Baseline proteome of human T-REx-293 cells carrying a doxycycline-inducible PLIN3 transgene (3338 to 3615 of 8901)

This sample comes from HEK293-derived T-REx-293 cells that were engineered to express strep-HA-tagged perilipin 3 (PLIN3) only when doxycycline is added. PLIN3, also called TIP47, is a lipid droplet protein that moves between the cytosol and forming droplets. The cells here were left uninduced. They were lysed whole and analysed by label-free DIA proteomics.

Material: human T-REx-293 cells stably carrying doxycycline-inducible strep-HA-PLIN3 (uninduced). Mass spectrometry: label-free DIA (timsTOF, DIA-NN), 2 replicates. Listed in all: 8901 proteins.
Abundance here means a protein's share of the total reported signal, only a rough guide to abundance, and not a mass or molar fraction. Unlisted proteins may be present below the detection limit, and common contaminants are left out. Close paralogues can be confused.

rank,gene,description,amount (ppm)
3338,ALG1,Chitobiosyldiphosphodolichol beta-mannosyltransferase,49
3339,BABAM2,BRISC and BRCA1-A complex member 2,49
3340,IFT88,Intraflagellar transport protein 88 homolog,49
3341,ARMC1,Armadillo repeat-containing protein 1,49
3342,SYPL1,Synaptophysin-like protein 1,49
3343,TUBGCP4,Gamma-tubulin complex component 4,49
3344,TIMELESS,Protein timeless homolog,49
3345,FNBP1L,Formin-binding protein 1-like,49
3346,RABGGTB,Geranylgeranyl transferase type-2 subunit beta,49
3347,PIEZO1,Piezo-type mechanosensitive ion channel component 1,49
3348,PACSIN3,Protein kinase C and casein kinase substrate in neurons protein 3,49
3349,KCT2,Keratinocyte-associated transmembrane protein 2,49
3350,NUSAP1,Nucleolar and spindle-associated protein 1,49
3351,CDC16,Cell division cycle protein 16 homolog,49
3352,CWC27,Spliceosome-associated protein CWC27 homolog,49
3353,DEGS1,Sphingolipid delta(4)-desaturase DES1,49
3354,C5orf22,UPF0489 protein C5orf22,49
3355,BORCS5,BLOC-1-related complex subunit 5,49
3356,COQ9,"Ubiquinone biosynthesis protein COQ9, mitochondrial",49
3357,PRKAR2B,cAMP-dependent protein kinase type II-beta regulatory subunit,49
3358,SCARB2,Lysosome membrane protein 2,49
3359,PPP4R3B,Serine/threonine-protein phosphatase 4 regulatory subunit 3B,49
3360,ORC3,Origin recognition complex subunit 3,49
3361,ACTA1,"Actin, alpha skeletal muscle",49
3362,MAD1L1,Mitotic spindle assembly checkpoint protein MAD1,49
3363,SNX30,Sorting nexin-30,49
3364,ASAH1,Acid ceramidase,49
3365,SUN1,SUN domain-containing protein 1,49
3366,TSPYL1,Testis-specific Y-encoded-like protein 1,49
3367,AARSD1,Alanyl-tRNA editing protein Aarsd1,49
3368,CDK5,Cyclin-dependent kinase 5,49
3369,SNX10,Sorting nexin-10,49
3370,ENDOG,"Endonuclease G, mitochondrial",49
3371,DCAF13,DDB1- and CUL4-associated factor 13,49
3372,ACBD5,Acyl-CoA-binding domain-containing protein 5,49
3373,PI4KA,Phosphatidylinositol 4-kinase alpha,49
3374,RUFY1,RUN and FYVE domain-containing protein 1,49
3375,IFRD2,Interferon-related developmental regulator 2,49
3376,ANAPC4,Anaphase-promoting complex subunit 4,49
3377,FASTKD5,"FAST kinase domain-containing protein 5, mitochondrial",49
3378,REXO2,"Oligoribonuclease, mitochondrial",49
3379,FOXRED1,FAD-dependent oxidoreductase domain-containing protein 1,49
3380,RAC3,Ras-related C3 botulinum toxin substrate 3,49
3381,MAZ,Myc-associated zinc finger protein,49
3382,VWA8,von Willebrand factor A domain-containing protein 8,49
3383,NEDD1,Protein NEDD1,49
3384,PC,"Pyruvate carboxylase, mitochondrial",48
3385,APIP,Methylthioribulose-1-phosphate dehydratase,48
3386,MGME1,Mitochondrial genome maintenance exonuclease 1,48
3387,RPS6KA5,Ribosomal protein S6 kinase alpha-5,48
3388,ZNF585A,Zinc finger protein 585A,48
3389,AIFM2,Ferroptosis suppressor protein 1,48
3390,FAHD2B/FAHD2A,"Oxaloacetate tautomerase FAHD2B, mitochondrial",48
3391,MAP2K4,Dual specificity mitogen-activated protein kinase kinase 4,48
3392,GRIPAP1,GRIP1-associated protein 1,48
3393,NUDT12,NAD-capped RNA hydrolase NUDT12,48
3394,IKBKG,NF-kappa-B essential modulator,48
3395,ISCA1,"Iron-sulfur cluster assembly 1 homolog, mitochondrial",48
3396,ALDH6A1,"Methylmalonate-semialdehyde/malonate-semialdehyde dehydrogenase [acylating], mitochondrial",48
3397,PGGT1B,Geranylgeranyl transferase type-1 subunit beta,48
3398,CTPS2,CTP synthase 2,48
3399,MAP2K3,Dual specificity mitogen-activated protein kinase kinase 3,48
3400,SCAF11,Protein SCAF11,48
3401,ETFDH,"Electron transfer flavoprotein-ubiquinone oxidoreductase, mitochondrial",48
3402,HPF1,Histone PARylation factor 1,48
3403,EI24,Etoposide-induced protein 2.4 homolog,48
3404,DOCK11,Dedicator of cytokinesis protein 11,48
3405,WAC,WW domain-containing adapter protein with coiled-coil,48
3406,BCL10,B-cell lymphoma/leukemia 10,48
3407,UBE3A,Ubiquitin-protein ligase E3A,48
3408,MRPS17,Small ribosomal subunit protein uS17m,48
3409,CNPY3,Protein canopy homolog 3,48
3410,SLC35A4,SLC35A4 upstream open reading frame protein,48
3411,SNCA,Alpha-synuclein,48
3412,SPEN,Msx2-interacting protein,48
3413,SCO1,"Protein SCO1 homolog, mitochondrial",48
3414,ABCC1,Multidrug resistance-associated protein 1,48
3415,KDM3B,Lysine-specific demethylase 3B,48
3416,LRRIQ1,Leucine-rich repeat- and IQ domain-containing protein 1,48
3417,ITPK1,Inositol-tetrakisphosphate 1-kinase,48
3418,YIPF3,Protein YIPF3,48
3419,GLRX5,"Glutaredoxin-related protein 5, mitochondrial",48
3420,PARD3,Partitioning defective 3 homolog,48
3421,WDR11,WD repeat-containing protein 11,48
3422,NBEA,Neurobeachin,48
3423,NCOR1,Nuclear receptor corepressor 1,48
3424,FAM107B,Protein FAM107B,48
3425,SCAF8,SR-related and CTD-associated factor 8,48
3426,COX17,Cytochrome c oxidase copper chaperone,48
3427,TTC9C,Tetratricopeptide repeat protein 9C,48
3428,HLCS,Biotin--protein ligase,48
3429,GEMIN8,Gem-associated protein 8,48
3430,VTI1B,Vesicle transport through interaction with t-SNAREs homolog 1B,48
3431,PRKCA,Protein kinase C alpha type,48
3432,WAPL,Wings apart-like protein homolog,48
3433,HGSNAT,Heparan-alpha-glucosaminide N-acetyltransferase,47
3434,NOTCH1,Neurogenic locus notch homolog protein 1,47
3435,ZC3HC1,Zinc finger C3HC-type protein 1,47
3436,TRAF3,TNF receptor-associated factor 3,47
3437,WDR33,pre-mRNA 3' end processing protein WDR33,47
3438,ANAPC1,Anaphase-promoting complex subunit 1,47
3439,TOE1,Target of EGR1 protein 1,47
3440,NOP9,Nucleolar protein 9,47
3441,SRCAP,Helicase SRCAP,47
3442,UGT8,2-hydroxyacylsphingosine 1-beta-galactosyltransferase,47
3443,CUX1,Homeobox protein cut-like 1,47
3444,PIGU,GPI-anchor transamidase component PIGU,47
3445,TTC7A,Tetratricopeptide repeat protein 7A,47
3446,ELMO2,Engulfment and cell motility protein 2,47
3447,COG7,Conserved oligomeric Golgi complex subunit 7,47
3448,SESN2,Sestrin-2,47
3449,NDUFA7,NADH dehydrogenase [ubiquinone] 1 alpha subcomplex subunit 7,47
3450,CDK11B,Cyclin-dependent kinase 11B,47
3451,RUNX1,Runt-related transcription factor 1,47
3452,MTFP1,Mitochondrial fission process protein 1,47
3453,TIA1,Cytotoxic granule associated RNA binding protein TIA1,47
3454,LZIC,Protein LZIC,47
3455,PPT2,Lysosomal thioesterase PPT2,47
3456,MALT1,Mucosa-associated lymphoid tissue lymphoma translocation protein 1,47
3457,FAM234B,Protein FAM234B,47
3458,STX16,Syntaxin-16,47
3459,COX5B,"Cytochrome c oxidase subunit 5B, mitochondrial",47
3460,DCTD,Deoxycytidylate deaminase,47
3461,RDH13,Retinol dehydrogenase 13,47
3462,GOLGA7,Golgin subfamily A member 7,47
3463,NUDT16L1,Tudor-interacting repair regulator protein,47
3464,ENPP4,Bis(5'-adenosyl)-triphosphatase ENPP4,47
3465,PPIL3,Peptidyl-prolyl cis-trans isomerase-like 3,47
3466,CTU2,Cytoplasmic tRNA 2-thiolation protein 2,47
3467,CTNNB1,Catenin beta-1,47
3468,JMJD6,Bifunctional arginine demethylase and lysyl-hydroxylase JMJD6,47
3469,PNKP,Bifunctional polynucleotide phosphatase/kinase,47
3470,SARM1,NAD(+) hydrolase SARM1,47
3471,UGGT2,UDP-glucose:glycoprotein glucosyltransferase 2,47
3472,COTL1,Coactosin-like protein,47
3473,RSRC2,Arginine/serine-rich coiled-coil protein 2,47
3474,ZNF189,Zinc finger protein 189,47
3475,MYO10,Unconventional myosin-X,47
3476,SELENOT,Thioredoxin reductase-like selenoprotein T,47
3477,UBE3C,Ubiquitin-protein ligase E3C,47
3478,PDSS1,All trans-polyprenyl-diphosphate synthase PDSS1,47
3479,PPIC,Peptidyl-prolyl cis-trans isomerase C,47
3480,SMG7,Nonsense-mediated mRNA decay factor SMG7,47
3481,ARIH2,E3 ubiquitin-protein ligase ARIH2,47
3482,TTF2,Transcription termination factor 2,47
3483,TMED1,Transmembrane emp24 domain-containing protein 1,47
3484,UBR7,Putative E3 ubiquitin-protein ligase UBR7,47
3485,ANK3,Ankyrin-3,47
3486,CRCP,DNA-directed RNA polymerase III subunit RPC9,47
3487,SHPK,Sedoheptulokinase,46
3488,RTF1,RNA polymerase-associated protein RTF1 homolog,46
3489,IFRD1,Interferon-related developmental regulator 1,46
3490,ARHGEF10,Rho guanine nucleotide exchange factor 10,46
3491,ROCK2,Rho-associated protein kinase 2,46
3492,RBMXL1,"RNA binding motif protein, X-linked-like-1",46
3493,HSPB1,Heat shock protein beta-1,46
3494,DCTN6,Dynactin subunit 6,46
3495,CCZ1B/CCZ1,Vacuolar fusion protein CCZ1 homolog B,46
3496,ZNF318,Zinc finger protein 318,46
3497,NOMO2,BOS complex subunit NOMO2,46
3498,AKAP1,"A-kinase anchor protein 1, mitochondrial",46
3499,ACP2,Lysosomal acid phosphatase,46
3500,RAB34,Ras-related protein Rab-34,46
3501,PPIL2,RING-type E3 ubiquitin-protein ligase PPIL2,46
3502,BCKDHB,"2-oxoisovalerate dehydrogenase subunit beta, mitochondrial",46
3503,UBE2D1,Ubiquitin-conjugating enzyme E2 D1,46
3504,RANBP9,Ran-binding protein 9,46
3505,ELAVL2,ELAV-like protein 2,46
3506,DCAF1,DDB1- and CUL4-associated factor 1,46
3507,PRRC1,Protein PRRC1,46
3508,ARID2,AT-rich interactive domain-containing protein 2,46
3509,CCDC59,Thyroid transcription factor 1-associated protein 26,46
3510,ZDHHC6,Palmitoyltransferase ZDHHC6,46
3511,STAMBP,STAM-binding protein,46
3512,SPECC1,Cytospin-B,46
3513,MAEA,E3 ubiquitin-protein transferase MAEA,46
3514,DLGAP5,Disks large-associated protein 5,46
3515,UBXN6,UBX domain-containing protein 6,46
3516,B3GALT6,"Beta-1,3-galactosyltransferase 6",46
3517,VPS4B,Vacuolar protein sorting-associated protein 4B,46
3518,QTRT2,Queuine tRNA-ribosyltransferase accessory subunit 2,46
3519,ARHGEF1,Rho guanine nucleotide exchange factor 1,46
3520,MAP3K20,Mitogen-activated protein kinase kinase kinase 20,46
3521,ITCH,E3 ubiquitin-protein ligase Itchy homolog,46
3522,SRC,Proto-oncogene tyrosine-protein kinase Src,46
3523,DMXL1,DmX-like protein 1,46
3524,ANKLE2,Ankyrin repeat and LEM domain-containing protein 2,46
3525,ADPGK,ADP-dependent glucokinase,46
3526,GLE1,mRNA export factor GLE1,46
3527,ERGIC1,Endoplasmic reticulum-Golgi intermediate compartment protein 1,46
3528,C9orf78,Splicing factor C9orf78,46
3529,PPP6R1,Serine/threonine-protein phosphatase 6 regulatory subunit 1,46
3530,BUB1B,Mitotic checkpoint serine/threonine-protein kinase BUB1 beta,46
3531,SDSL,Serine dehydratase-like,46
3532,NUF2,Kinetochore protein Nuf2,46
3533,PDF,"Peptide deformylase, mitochondrial",46
3534,STAG1,Cohesin subunit SA-1,46
3535,KIAA1586,E3 SUMO-protein ligase KIAA1586,46
3536,EPHB2,Ephrin type-B receptor 2,46
3537,TAF7,Transcription initiation factor TFIID subunit 7,46
3538,PPM1F,Protein phosphatase 1F,46
3539,TMEM245,Transmembrane protein 245,46
3540,DHX57,Putative ATP-dependent RNA helicase DHX57,46
3541,FAHD2A,"Oxaloacetate tautomerase FAHD2A, mitochondrial",46
3542,NDUFB5,"NADH dehydrogenase [ubiquinone] 1 beta subcomplex subunit 5, mitochondrial",45
3543,LANCL2,LanC-like protein 2,45
3544,ELOVL5,Very long chain fatty acid elongase 5,45
3545,LTN1,E3 ubiquitin-protein ligase listerin,45
3546,BRD8,Bromodomain-containing protein 8,45
3547,ARMC6,Armadillo repeat-containing protein 6,45
3548,DNAJC1,DnaJ homolog subfamily C member 1,45
3549,WDFY1,WD repeat and FYVE domain-containing protein 1,45
3550,FADS2,Acyl-CoA 6-desaturase,45
3551,HINT2,Adenosine 5'-monophosphoramidase HINT2,45
3552,METTL13,eEF1A lysine and N-terminal methyltransferase,45
3553,VPS13C,Intermembrane lipid transfer protein VPS13C,45
3554,RNASEH2B,Ribonuclease H2 subunit B,45
3555,UBR2,E3 ubiquitin-protein ligase UBR2,45
3556,RAP2A/RAP2B/RAP2C,Ras-related protein Rap-2a,45
3557,NARS2,Asparaginyl-tRNA synthetase,45
3558,CEP192,Centrosomal protein of 192 kDa,45
3559,GPR108,Protein GPR108,45
3560,DHTKD1,2-oxoadipate dehydrogenase complex component E1,45
3561,MAP7D3,MAP7 domain-containing protein 3,45
3562,PPP4R1,Serine/threonine-protein phosphatase 4 regulatory subunit 1,45
3563,NTHL1,Endonuclease III-like protein 1,45
3564,RBM27,RNA-binding protein 27,45
3565,PAXX,Protein PAXX,45
3566,EMC8,ER membrane protein complex subunit 8,45
3567,FHL3,Four and a half LIM domains protein 3,45
3568,EXOC2,Exocyst complex component 2,45
3569,STXBP1,Syntaxin-binding protein 1,45
3570,KNSTRN,Small kinetochore-associated protein,45
3571,CORO1A,Coronin-1A,45
3572,FLAD1,FAD synthase,45
3573,RAP2B,Ras-related protein Rap-2b,45
3574,SMARCAD1,SWI/SNF-related matrix-associated actin-dependent regulator of chromatin subfamily A containing DEAD/H box 1,45
3575,PSME3IP1,PSME3-interacting protein,45
3576,DHODH,"Dihydroorotate dehydrogenase (quinone), mitochondrial",45
3577,PCYT1A,Choline-phosphate cytidylyltransferase A,45
3578,PRKACB,cAMP-dependent protein kinase catalytic subunit beta,45
3579,NUDCD1,NudC domain-containing protein 1,45
3580,CD46,Membrane cofactor protein,45
3581,CD276,CD276 antigen,45
3582,CNNM3,Metal transporter CNNM3,45
3583,SH3BGRL,Adapter SH3BGRL,45
3584,ASF1B,Histone chaperone ASF1B,45
3585,POLR1D,DNA-directed RNA polymerases I and III subunit RPAC2,45
3586,VMP1,Vacuole membrane protein 1,45
3587,SELENOK,Selenoprotein K,44
3588,PTPN9,Tyrosine-protein phosphatase non-receptor type 9,44
3589,NDUFV3,"NADH dehydrogenase [ubiquinone] flavoprotein 3, mitochondrial",44
3590,MPP1,55 kDa erythrocyte membrane protein,44
3591,URB1,Nucleolar pre-ribosomal-associated protein 1,44
3592,MTMR1,Phosphatidylinositol-3-phosphate phosphatase MTMR1,44
3593,HIP1,Huntingtin-interacting protein 1,44
3594,BLM,RecQ-like DNA helicase BLM,44
3595,GOLM1,Golgi membrane protein 1,44
3596,SVIL,Supervillin,44
3597,ESF1,ESF1 homolog,44
3598,RABGGTA,Geranylgeranyl transferase type-2 subunit alpha,44
3599,SCAMP4,Secretory carrier-associated membrane protein 4,44
3600,DCLK1,Serine/threonine-protein kinase DCLK1,44
3601,SCAMP1,Secretory carrier-associated membrane protein 1,44
3602,NR2F1/NR2F2,COUP transcription factor 1,44
3603,LXN,Latexin,44
3604,ENDOD1,Endonuclease domain-containing 1 protein,44
3605,EXOC5,Exocyst complex component 5,44
3606,CUL5,Cullin-5,44
3607,ZNF830,Zinc finger protein 830,44
3608,MAP4K5,Mitogen-activated protein kinase kinase kinase kinase 5,44
3609,GIT1,ARF GTPase-activating protein GIT1,44
3610,SQOR,"Sulfide:quinone oxidoreductase, mitochondrial",44
3611,UBE2G2,Ubiquitin-conjugating enzyme E2 G2,44
3612,ASPSCR1,Tether containing UBX domain for GLUT4,44
3613,BCOR,BCL-6 corepressor,44
3614,WDR55,WD repeat-containing protein 55,44
3615,BAZ2A,Bromodomain adjacent to zinc finger domain protein 2A,44